Title: Sodium/hydrogen exchanger 6 (Slc9a6), Rattus norvegicus

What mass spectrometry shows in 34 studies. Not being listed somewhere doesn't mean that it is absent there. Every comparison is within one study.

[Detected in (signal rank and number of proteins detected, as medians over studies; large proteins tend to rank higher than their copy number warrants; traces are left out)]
brain	no. 1400 of 3900 (3 studies, 1300 to 1900)
medial amygdala	no. 1500 of 4500 (1 study)
cortical neurons	no. 1600 of 4700 (1 study)
lateral septum	no. 1700 of 3800 (1 study)
hippocampus	no. 2100 of 4800 (7 studies, 1300 to 3100)
lung	no. 3000 of 7600 (2 studies, 2500 to 3400)
medial prefrontal cortex	no. 2300 of 4500 (1 study)
frontal cortex	no. 2800 of 5800 (2 studies, 2300 to 3300)
cultured neuronal cells	no. 2900 of 6300 (1 study)
spinal cord	no. 2900 of 6200 (3 studies, 1600 to 4200)
kidney tubules	no. 3000 of 5900 (1 study)
neocortex	no. 2200 of 3300 (1 study)
glomerulus	no. 3100 of 6200 (1 study)
cerebellum molecular layer	no. 3200 of 5100 (1 study)
neurointermediate lobe of pituitary	no. 3900 of 7400 (2 studies, 3500 to 4300)
heart	no. 3800 of 6700 (1 study)
kidney	no. 4000 of 7300 (3 studies, 3000 to 4300)
INS-1E cells	no. 5100 of 10000 (1 study)
bone marrow mesenchymal stromal cells	no. 4600 of 7300 (1 study)

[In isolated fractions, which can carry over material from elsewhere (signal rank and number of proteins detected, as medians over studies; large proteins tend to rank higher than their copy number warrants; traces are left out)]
brain, synaptic vesicles	no. 380 of 2300 (2 studies, 330 to 440)

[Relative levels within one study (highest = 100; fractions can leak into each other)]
fractions of INS-1E cells: membranes 100, nucleus 53, whole 40, cytoplasm 6

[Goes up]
angiotumoroid (tumor cells plus microvascular fragments) vs tumor cell spheroid [angiotumoroids of primary rat breast tumor cells co-cultured with adipose-derived microvascular fragments in low-attachment culture vs spheroids of primary rat breast tumor cells grown in low-attachment culture]: 1.6-fold (n=4)

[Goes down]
NHE6 knockout vs wild type [hippocampus of young (1.5-month-old) male rats]: 6.1-fold (n=7)
NHE6 knockout vs wild type [hippocampus of 8.5-month-old male rats]: 7.3-fold (n=7)

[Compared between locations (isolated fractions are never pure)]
synaptic vesicle fraction vs synaptosome fraction [Rattus norvegicus brain]: 5.7-fold higher (n=3)
brain vs liver [Rattus norvegicus]: quantified only in brain (n=3)
cytoplasm vs total lysate [Rattus norvegicus INS-1E cells]: 8.5-fold lower (n=3)
membrane fraction vs total lysate [Rattus norvegicus INS-1E cells]: 2-fold higher (n=3)

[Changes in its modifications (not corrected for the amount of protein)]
S706 phosphorylation (D3ZJ86): aripiprazole vs untreated [differentiated rat L6 myotubes]: 2.4-fold higher (n=4)